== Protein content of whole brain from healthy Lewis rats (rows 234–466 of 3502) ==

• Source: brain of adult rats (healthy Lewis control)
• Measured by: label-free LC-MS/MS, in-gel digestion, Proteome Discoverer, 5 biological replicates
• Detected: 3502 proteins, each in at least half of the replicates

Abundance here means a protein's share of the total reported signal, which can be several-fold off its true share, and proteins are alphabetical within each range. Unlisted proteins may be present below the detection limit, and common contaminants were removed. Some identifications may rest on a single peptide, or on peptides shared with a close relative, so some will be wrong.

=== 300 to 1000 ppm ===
• AAC60699.1 zero beta-globin, partial
• Aak1
• Aars1
• Acat1
• Acly
• Acot7
• Actr3
• Ahcy
• Ahcyl1
• Ak4
• Akr1a1
• Akr1b1
• Alb
• Aldh1l1
• Aldh2
• Aldoc
• Amph
• Anxa2
• Arf5
• Arpc1a
• Arpc2
• Asrgl1
• Atp1a3
• Atp2b4
• Atp5me
• Atp6v1c1
• Auh
• C3
• Ca1
• Cadm4
• Camkk1
• Cap1
• Cct2
• Cct3
• Cct4
• Cct5
• Cd9
• Cisd1
• Ckm
• Clta
• Cltb
• Cmpk1
• Cndp2
• Cotl1
• Cox5a
• Cox5b
• Ddx1
• Dlst
• Dpysl3
• Dpysl5
• EDL76013.1 rCG23030, isoform CRA_e
• EDL77997.1 adaptor-related protein complex 2, mu 1 subunit, isoform CRA_a
• EDL80750.1 chloride intracellular channel 4, isoform CRA_b
• EDL80953.1 succinate dehydrogenase complex, subunit B, iron sulfur (Ip) (predicted), isoform CRA_c
• EDL81715.1 rCG20808, isoform CRA_b
• EDL84564.1 histone 1, H2bn (predicted)
• EDL85640.1 rCG51948, partial
• EDL88878.1 synuclein, gamma, isoform CRA_c
• EDL89605.1 rCG42655, isoform CRA_b
• EDL91059.1 succinate-CoA ligase, GDP-forming, alpha subunit, isoform CRA_b
• EDL91923.1 septin 2, isoform CRA_b
• EDL93148.1 gelsolin, isoform CRA_a
• EDL93683.1 protein-L-isoaspartate (D-aspartate) O-methyltransferase 1, isoform CRA_b
• EDL94585.1 Peroxiredoxin 3
• EDL95181.1 rCG27551, isoform CRA_a
• EDL97156.1 S100 protein, beta polypeptide, isoform CRA_b
• EDM02690.1 leucine-rich PPR-motif containing, isoform CRA_b
• EDM08336.1
• EDM12956.1 rCG48390, isoform CRA_b
• EDM12961.1 Guanine nucleotide binding protein, alpha q polypeptide, isoform CRA_a
• EDM14499.1 rCG46767, isoform CRA_c
• EDM15158.1 rCG27987, isoform CRA_b
• Eef1a2
• Eef1g
• Efhd2
• Epdr1
• Esd
• Etfa
• Etfb
• Fabp3
• Fabp5
• Fabp7
• Fga
• Fh
• Fth1
• Glo1
• Gnai1
• Gnai2
• Grid2
• Gsta4
• Gstm1
• Gstp1
• Hadha
• Hibadh
• Hmgb1
• Hnrnpa3
• Hpcal1
• Hprt1
• Hsd17b10
• Hsph1
• Idh1
• Idh2
• Impact
• Ina
• Inpp4a
• Lap3
• Lasp1
• Letm1
• Map1b
• Mapk3
• Myo1d
• Myo5a
• Napa
• Ncam1
• Ndufa10
• Ndufa5
• Ndufs2
• Ndufs4
• Ndufv2
• Nme1
• Nme2
• NP_001008218.1 Proteasome subunit alpha type-7
• NP_001008525.1 NADH dehydrogenase [ubiquinone] iron-sulfur protein 7, mitochondrial
• NP_001014084.1 uncharacterized protein LOC313163
• NP_001014787.1 immunoglobulin superfamily member 8 precursor
• NP_001017486.1 Protein NipSnap homolog 2
• NP_001028856.1 T-complex protein 1 subunit zeta
• NP_001029200.1 Hypoxia up-regulated protein 1 precursor
• NP_001030110.1 Endonuclease G, mitochondrial precursor
• NP_001032272.1 Rho-related GTP-binding protein RhoG
• NP_001094200.1 Protein NipSnap homolog 1
• NP_001099188.2 Vacuolar protein sorting-associated protein 35
• NP_001100039.2 26S proteasome non-ATPase regulatory subunit 5
• NP_001100073.1 T-complex protein 1 subunit eta
• NP_001100251.2 NADH dehydrogenase [ubiquinone] 1 alpha subcomplex subunit 12
• NP_001102034.1 glycogen debranching enzyme
• NP_001102452.2 Cofilin-2
• NP_001102913.1 NADH dehydrogenase [ubiquinone] 1 beta subcomplex subunit 10
• NP_001119739.1 protein FAM49B
• NP_001121025.1 Cytochrome b-c1 complex subunit 7
• NP_001123977.1 NADH dehydrogenase [ubiquinone] 1 alpha subcomplex subunit 6
• NP_001138745.1 Cytochrome c oxidase subunit 6B1
• NP_001264151.1 NADH dehydrogenase [ubiquinone] 1 alpha subcomplex subunit 13
• NP_001295227.1 AP-1 complex subunit beta-1
• NP_001304259.1 mitochondrial carrier homolog 2 isoform 1x
• NP_036739.2 Neurofilament heavy polypeptide
• NP_037219.2 CD81 antigen
• NP_059055.2 ras-related protein rab-10
• NP_062001.2 alpha-internexin
• NP_068837.2 CAP-Gly domain-containing linker protein 2
• NP_113964.2 guanine deaminase
• NP_599161.2 cathepsin D precursor
• NP_955418.1 V-type proton ATPase subunit D
• Opa1
• Otub1
• P4hb
• P56571 ES1 protein homolog, mitochondrial
• Pafah1b1
• Pafah1b2
• Pdxp
• Pfn1
• Pfn2
• Phgdh
• Ppib
• Ppp1r7
• Ppp3cb
• Ppp3r1
• Prkcg
• Prph
• Psmb5
• Pvalb
• Rab14
• Rph3a
• Rps2
• Rpsa
• Rtn4
• Rufy3
• Scrn1
• Septin11
• Septin3
• Septin5
• Sfxn3
• Sfxn5
• Sh3gl2
• Slc17a7
• Slc1a2
• Slc4a4
• Snx27
• Srcin1
• Stmn1
• Syngr1
• Taldo1
• Tcp1
• Tomm70
• Ttr
• Tuba3a
• Txn
• Uggt1
• Wdr7
• XP_001053017.1 NADH dehydrogenase [ubiquinone] iron-sulfur protein 6, mitochondrial
• XP_002729448.1 dynein light chain 1, cytoplasmic-like
• XP_006222125.1 importin-5
• XP_006223430.1 AP-3 complex subunit beta-2 isoform X1
• XP_006228043.1 proteasome subunit beta type-1 isoform X1
• XP_006231038.1 neutral alpha-glucosidase AB isoform X1
• XP_006233644.1 tubulin beta-4B chain isoform X1
• XP_006238508.1 putative tyrosine-protein phosphatase auxilin isoform X1
• XP_006240306.1 spectrin beta chain, erythrocytic isoform X1
• XP_006240311.1 C-1-tetrahydrofolate synthase, cytoplasmic isoform X1
• XP_006243883.1 microtubule-associated protein 4 isoform X9
• XP_006243961.1 CLIP-associating protein 2 isoform X1
• XP_006247334.1 26S proteasome non-ATPase regulatory subunit 3 isoform X1
• XP_006247357.1 V-type proton ATPase 116 kDa subunit a isoform X4
• XP_006250373.1 heterogeneous nuclear ribonucleoprotein U isoform X1
• XP_006253420.1 voltage-dependent anion-selective channel protein 3 isoform X1
• XP_006254891.1 gamma-soluble NSF attachment protein isoform X1
• XP_008757407.1 alpha-actinin-4 isoform X5
• XP_008761592.1 branched-chain-amino-acid aminotransferase, cytosolic isoform X1
• XP_008764425.1 long-chain-fatty-acid--CoA ligase ACSBG1 isoform X1
• XP_008766504.1 microtubule-associated protein tau isoform X13
• XP_008772021.1 hemoglobin subunit beta-2-like isoform X1
• XP_008774006.1 poly(rC)-binding protein 1
• XP_008774981.1 talin-2 isoform X4
• XP_017443261.1 band 4.1-like protein 2 isoform X16
• XP_017444298.1 gamma-adducin isoform X1
• XP_017447491.1 band 4.1-like protein 1 isoform X1
• XP_017448986.1 microtubule-actin cross-linking factor 1 isoform X1
• XP_017449763.1 neuronal cell adhesion molecule isoform X6
• XP_017450965.1 thy-1 membrane glycoprotein isoform X1
• XP_017453566.1 CD166 antigen isoform X2
• XP_017457646.1 septin-6 isoform X1
• XP_017458038.1 cytoskeleton-associated protein 5 isoform X1
• XP_017458227.1 disintegrin and metalloproteinase domain-containing protein 22 isoform X1